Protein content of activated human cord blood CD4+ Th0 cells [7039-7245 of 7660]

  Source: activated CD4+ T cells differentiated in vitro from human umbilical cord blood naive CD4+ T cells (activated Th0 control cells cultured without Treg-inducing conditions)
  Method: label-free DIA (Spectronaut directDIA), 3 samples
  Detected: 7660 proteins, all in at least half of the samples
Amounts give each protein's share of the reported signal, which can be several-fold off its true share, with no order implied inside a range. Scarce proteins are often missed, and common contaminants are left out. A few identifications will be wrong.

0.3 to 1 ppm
  ABHD2, Monoacylglycerol lipase ABHD2 [P08910]
  ABI2, Abl interactor 2 [Q9NYB9]
  ACOT4, Peroxisomal succinyl-coenzyme A thioesterase [Q8N9L9]
  AGAP3, Arf-GAP with GTPase, ANK repeat and PH domain-containing protein 3 [Q96P47]
  AIFM2, Ferroptosis suppressor protein 1 [Q9BRQ8]
  AIM2, Interferon-inducible protein AIM2 [O14862]
  AMPD3, AMP deaminase 3 [Q01432]
  ANKRD26, Ankyrin repeat domain-containing protein 26 [Q9UPS8]
  ANO8, Anoctamin-8 [Q9HCE9]
  ANTXR2, Anthrax toxin receptor 2 [P58335]
  AP4B1, AP-4 complex subunit beta-1 [Q9Y6B7]
  AP4E1, AP-4 complex subunit epsilon-1 [Q9UPM8]
  APBB1, Amyloid beta precursor protein binding family B member 1 [O00213]
  ARG1, Arginase-1 [P05089]
  ARHGEF3, Rho guanine nucleotide exchange factor 3 [Q9NR81]
  ARSA, Arylsulfatase A [P15289]
  ARSK, Arylsulfatase K [Q6UWY0]
  ASIC1, Acid-sensing ion channel 1 [P78348]
  ATE1, Arginyl-tRNA--protein transferase 1 [O95260]
  ATG4B, Cysteine protease ATG4B [Q9Y4P1]
  ATXN1, Ataxin-1 [P54253]
  ATXN7L2, Ataxin-7-like protein 2 [Q5T6C5]
  BICD1, Protein bicaudal D homolog 1 [Q96G01]
  BIN2, Bridging integrator 2 [Q9UBW5]
  BIRC3, Baculoviral IAP repeat-containing protein 3 [Q13489]
  BRF1, Transcription factor IIIB 90 kDa subunit [Q92994]
  BTBD2, BTB/POZ domain-containing protein 2 [Q9BX70]
  C3orf33, Protein C3orf33 [Q6P1S2]
  CALCRL, Calcitonin gene-related peptide type 1 receptor [Q16602]
  CALHM2, Calcium homeostasis modulator protein 2 [Q9HA72]
  CAMKK2, Calcium/calmodulin-dependent protein kinase kinase 2 [Q96RR4]
  CAPN7, Calpain-7 [Q9Y6W3]
  CASD1, N-acetylneuraminate (7)9-O-acetyltransferase [Q96PB1]
  CASP4, Caspase-4 [P49662]
  CASP7, Caspase-7 [P55210]
  CCL5, C-C motif chemokine 5 [P13501]
  CCPG1, Cell cycle progression protein 1 [Q9ULG6]
  CCSER2, Serine-rich coiled-coil domain-containing protein 2 [Q9H7U1]
  CD300A, CMRF35-like molecule 8 [Q9UGN4]
  CDH15, Cadherin-15 [P55291]
  CEP104, Centrosomal protein of 104 kDa [O60308]
  CEP290, Centrosomal protein of 290 kDa [O15078]
  CEP83, Centrosomal protein of 83 kDa [Q9Y592]
  CERK, Ceramide kinase [Q8TCT0]
  CGREF1, Cell growth regulator with EF hand domain protein 1 [Q99674]
  CLSTN3, Calsyntenin-3 [Q9BQT9]
  CMTR2, Cap-specific mRNA (nucleoside-2'-O-)-methyltransferase 2 [Q8IYT2]
  CPPED1, Serine/threonine-protein phosphatase CPPED1 [Q9BRF8]
  CR2, Complement receptor type 2 [P20023]
  CSNK1G2, Casein kinase I isoform gamma-2 [P78368]
  CTBS, Di-N-acetylchitobiase [Q01459]
  CTNNAL1, Alpha-catulin [Q9UBT7]
  CTU1, Cytoplasmic tRNA 2-thiolation protein 1 [Q7Z7A3]
  DDX19B, ATP-dependent RNA helicase DDX19B [Q9UMR2]
  DERL3, Derlin-3 [Q96Q80]
  DISC1, Disrupted in schizophrenia 1 protein [Q9NRI5]
  DNAJA4, DnaJ homolog subfamily A member 4 [Q8WW22]
  DNASE1L1, Deoxyribonuclease-1-like 1 [P49184]
  DPF3, Zinc finger protein DPF3 [Q92784]
  DPH1, 2-(3-amino-3-carboxypropyl)histidine synthase subunit 1 [Q9BZG8]
  DSG2, Desmoglein-2 [Q14126]
  EEPD1, Endonuclease/exonuclease/phosphatase family domain-containing protein 1 [Q7L9B9]
  EHBP1, EH domain-binding protein 1 [Q8NDI1]
  EIF1AD, Probable RNA-binding protein EIF1AD [Q8N9N8]
  ENTPD6, Ectonucleoside triphosphate diphosphohydrolase 6 [O75354]
  ENTR1, Endosome-associated-trafficking regulator 1 [Q96C92]
  EP300, Histone acetyltransferase p300 [Q09472]
  ERO1B, ERO1-like protein beta [Q86YB8]
  EXTL3, Exostosin-like 3 [O43909]
  FAAH, Fatty-acid amide hydrolase 1 [O00519]
  FAM117A, Protein FAM117A [Q9C073]
  FAM117B, Protein FAM117B [Q6P1L5]
  FAM193A, Protein FAM193A [P78312]
  FAM210B, Protein FAM210B, mitochondrial [Q96KR6]
  FAM83G, Protein FAM83G [A6ND36]
  FBXW5, F-box/WD repeat-containing protein 5 [Q969U6]
  FIGNL1, Fidgetin-like protein 1 [Q6PIW4]
  FNIP1, Folliculin-interacting protein 1 [Q8TF40]
  FNTA, Protein farnesyltransferase/geranylgeranyltransferase type-1 subunit alpha [P49354]
  FRMPD3, FERM and PDZ domain-containing protein 3 [Q5JV73]
  FUCA2, Plasma alpha-L-fucosidase [Q9BTY2]
  G2E3, G2/M phase-specific E3 ubiquitin-protein ligase [Q7L622]
  GALNS, N-acetylgalactosamine-6-sulfatase [P34059]
  GBP4, Guanylate-binding protein 4 [Q96PP9]
  GGNBP2, Gametogenetin-binding protein 2 [Q9H3C7]
  GLIPR1, Glioma pathogenesis-related protein 1 [P48060]
  GLYCTK, Glycerate kinase [Q8IVS8]
  GPC3, Glypican-3 [P51654]
  GPRIN1, G protein-regulated inducer of neurite outgrowth 1 [Q7Z2K8]
  GPRIN3, G protein-regulated inducer of neurite outgrowth 3 [Q6ZVF9]
  GPSM1, G-protein-signaling modulator 1 [Q86YR5]
  HABP4, Intracellular hyaluronan-binding protein 4 [Q5JVS0]
  HDAC6, Protein deacetylase HDAC6 [Q9UBN7]
  HIVEP2, Transcription factor HIVEP2 [P31629]
  HOOK1, Protein Hook homolog 1 [Q9UJC3]
  HYLS1, Centriolar and ciliogenesis-associated protein HYLS1 [Q96M11]
  HYPK, Huntingtin-interacting protein K [Q9NX55]
  IGHG3, Immunoglobulin heavy constant gamma 3 [P01860]
  IRAK1, Interleukin-1 receptor-associated kinase 1 [P51617]
  ISYNA1, Inositol-3-phosphate synthase 1 [Q9NPH2]
  JRK, Jerky protein homolog [O75564]
  KCTD21, BTB/POZ domain-containing protein KCTD21 [Q4G0X4]
  KCTD9, BTB/POZ domain-containing protein KCTD9 [Q7L273]
  KIF13B, Kinesin-like protein KIF13B [Q9NQT8]
  KIF21B, Kinesin-like protein KIF21B [O75037]
  LAG3, Lymphocyte activation gene 3 protein [P18627]
  LENG9, Leukocyte receptor cluster member 9 [Q96B70]
  LMBR1, Limb region 1 protein homolog [Q8WVP7]
  LPL, Lipoprotein lipase [P06858]
  LRFN4, Leucine-rich repeat and fibronectin type-III domain-containing protein 4 [Q6PJG9]
  LRP6, Low-density lipoprotein receptor-related protein 6 [O75581]
  LRRC45, Leucine-rich repeat-containing protein 45 [Q96CN5]
  MAPKAPK2, MAP kinase-activated protein kinase 2 [P49137]
  MCM8, DNA helicase MCM8 [Q9UJA3]
  MCOLN1, Mucolipin-1 [Q9GZU1]
  METTL5, rRNA N(6)-adenosine-methyltransferase METTL5 [Q9NRN9]
  MID1IP1, Mid1-interacting protein 1 [Q9NPA3]
  MINDY1, Ubiquitin carboxyl-terminal hydrolase MINDY-1 [Q8N5J2]
  MROH1, Maestro heat-like repeat-containing protein family member 1 [Q8NDA8]
  MTM1, Myotubularin [Q13496]
  MYO1D, Unconventional myosin-Id [O94832]
  NAPEPLD, N-acyl-phosphatidylethanolamine-hydrolyzing phospholipase D [Q6IQ20]
  NCKAP5L, Nck-associated protein 5-like [Q9HCH0]
  NDOR1, NADPH-dependent diflavin oxidoreductase 1 [Q9UHB4]
  NECAP1, Adaptin ear-binding coat-associated protein 1 [Q8NC96]
  NHERF2, Na(+)/H(+) exchange regulatory cofactor NHE-RF2 [Q15599]
  NLRC5, Protein NLRC5 [Q86WI3]
  NR4A1, Nuclear receptor subfamily 4immunitygroup A member 1 [P22736]
  NUDT18, 8-oxo-dGDP phosphatase NUDT18 [Q6ZVK8]
  P2RY10, Putative P2Y purinoceptor 10 [O00398]
  PAGR1, PAXIP1-associated glutamate-rich protein 1 [Q9BTK6]
  PAN2, PAN2-PAN3 deadenylation complex catalytic subunit PAN2 [Q504Q3]
  PFKFB3, 6-phosphofructo-2-kinase/fructose-2,6-bisphosphatase 3 [Q16875]
  PIF1, ATP-dependent DNA helicase PIF1 [Q9H611]
  PIGB, GPI alpha-1,2-mannosyltransferase 3 [Q92521]
  PKN2, Serine/threonine-protein kinase N2 [Q16513]
  PLD2, Phospholipase D2 [O14939]
  POLL, DNA polymerase lambda [Q9UGP5]
  PPP1R13L, RelA-associated inhibitor [Q8WUF5]
  PRMT9, Protein arginine N-methyltransferase 9 [Q6P2P2]
  PRNP, Major prion protein [P04156]
  PRSS21, Testisin [Q9Y6M0]
  PRSS23, Serine protease 23 [O95084]
  PSMG3, Proteasome assembly chaperone 3 [Q9BT73]
  PTP4A3, Protein tyrosine phosphatase type IVA 3 [O75365]
  PUS3, tRNA pseudouridine(38/39) synthase [Q9BZE2]
  PXDN, Peroxidasin homolog [Q92626]
  PYROXD1, Pyridine nucleotide-disulfide oxidoreductase domain-containing protein 1 [Q8WU10]
  RAB9B, Ras-related protein Rab-9B [Q9NP90]
  RAD54L, DNA repair and recombination protein RAD54-like [Q92698]
  RAD54L2, Helicase ARIP4 [Q9Y4B4]
  RAI14, Ankycorbin [Q9P0K7]
  RBM41, RNA-binding protein 41 [Q96IZ5]
  RCCD1, RCC1 domain-containing protein 1 [A6NED2]
  RCHY1, RING finger and CHY zinc finger domain-containing protein 1 [Q96PM5]
  REPIN1, DNA-binding protein REPIN1 [Q9BWE0]
  RHBDF2, Inactive rhomboid protein 2 [Q6PJF5]
  RIN3, Ras and Rab interactor 3 [Q8TB24]
  RPL36AL, Ribosomal protein eL42-like [Q969Q0]
  RPL37, Large ribosomal subunit protein eL37 [P61927]
  SAMD8, Sphingomyelin synthase-related protein 1 [Q96LT4]
  SCLT1, Sodium channel and clathrin linker 1 [Q96NL6]
  SEMA4C, Semaphorin-4C [Q9C0C4]
  SH3PXD2A, SH3 and PX domain-containing protein 2A [Q5TCZ1]
  SLA2, Src-like-adapter 2 [Q9H6Q3]
  SLX4IP, Protein SLX4IP [Q5VYV7]
  SNCA, Alpha-synuclein [P37840]
  SNX10, Sorting nexin-10 [Q9Y5X0]
  SPAG1, Sperm-associated antigen 1 [Q07617]
  STK17A, Serine/threonine-protein kinase 17A [Q9UEE5]
  STN1, CST complex subunit STN1 [Q9H668]
  SUPT3H, Transcription initiation protein SPT3 homolog [O75486]
  TAGAP, T-cell activation Rho GTPase-activating protein [Q8N103]
  TCTN3, Tectonic-3 [Q6NUS6]
  TEC, Tyrosine-protein kinase Tec [P42680]
  THAP4, Peroxynitrite isomerase THAP4 [Q8WY91]
  TLE3, Transducin-like enhancer protein 3 [Q04726]
  TNFRSF10A, Tumor necrosis factor receptor superfamily member 10A [O00220]
  TOM1L2, TOM1-like protein 2 [Q6ZVM7]
  TP53, Cellular tumor antigen p53 [P04637]
  TPRN, Taperin [Q4KMQ1]
  TRAK2, Trafficking kinesin-binding protein 2 [O60296]
  TRAPPC10, Trafficking protein particle complex subunit 10 [P48553]
  TRAV6, T cell receptor alpha variable 6 [A0A075B6T7]
  TRPS1, Zinc finger transcription factor Trps1 [Q9UHF7]
  TSEN2, tRNA-splicing endonuclease subunit Sen2 [Q8NCE0]
  TSPYL5, Testis-specific Y-encoded-like protein 5 [Q86VY4]
  TUBGCP5, Gamma-tubulin complex component 5 [Q96RT8]
  TYW3, tRNA wybutosine-synthesizing protein 3 homolog [Q6IPR3]
  UBR3, E3 ubiquitin-protein ligase UBR3 [Q6ZT12]
  UNC119, Protein unc-119 homolog A [Q13432]
  USP13, Ubiquitin carboxyl-terminal hydrolase 13 [Q92995]
  UVSSA, UV-stimulated scaffold protein A [Q2YD98]
  VLDLR, Very low-density lipoprotein receptor [P98155]
  WDR47, WD repeat-containing protein 47 [O94967]
  WDR83, WD repeat domain-containing protein 83 [Q9BRX9]
  WDR90, WD repeat-containing protein 90 [Q96KV7]
  ZBED1, E3 SUMO-protein ligase ZBED1 [O96006]
  ZC3HAV1L, Zinc finger CCCH-type antiviral protein 1-like [Q96H79]
  ZDHHC8, Palmitoyltransferase ZDHHC8 [Q9ULC8]
  ZFP36L2, mRNA decay activator protein ZFP36L2 [P47974]
  ZNF101, Zinc finger protein 101 [Q8IZC7]
  ZNF296, Zinc finger protein 296 [Q8WUU4]
  ZNF365, Protein ZNF365 [Q70YC5]
  ZNF627, Zinc finger protein 627 [Q7L945]
  ZSCAN21, Zinc finger and SCAN domain-containing protein 21 [Q9Y5A6]
  ZSWIM9, Uncharacterized protein ZSWIM9 [Q86XI8]